== Plin2 Perilipin in Cricetulus griseus ==

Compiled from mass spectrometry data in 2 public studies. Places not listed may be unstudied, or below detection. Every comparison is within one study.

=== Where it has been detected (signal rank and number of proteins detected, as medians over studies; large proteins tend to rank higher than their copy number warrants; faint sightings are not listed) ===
  CHO-K1 cells	rank 1600 of 5000 (2 studies, 1600 to 1700)
  CHO-K1GS cells	rank 2900 of 4700 (1 study)

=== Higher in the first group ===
  stationary phase (168 h) vs exponential growth phase (96 h), in non-antibody-producing CHO-K1GS cells grown in shake-flask culture: 2.7× (n=4)